## SH3BGRL3, SH3 domain-binding glutamic acid-rich-like protein 3, Felis catus [M3WHM8]

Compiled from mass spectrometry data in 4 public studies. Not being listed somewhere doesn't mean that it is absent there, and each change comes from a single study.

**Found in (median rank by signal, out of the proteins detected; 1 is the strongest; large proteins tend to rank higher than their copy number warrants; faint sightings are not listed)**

urine	no. 14 of 200 (1 study)
connective tissue	no. 200 of 1800 (1 study)
oocytes	no. 450 of 3200 (1 study)
renal medulla	no. 860 of 2400 (1 study)
renal cortex	no. 960 of 2600 (1 study)
skeletal muscle	no. 1200 of 2100 (1 study)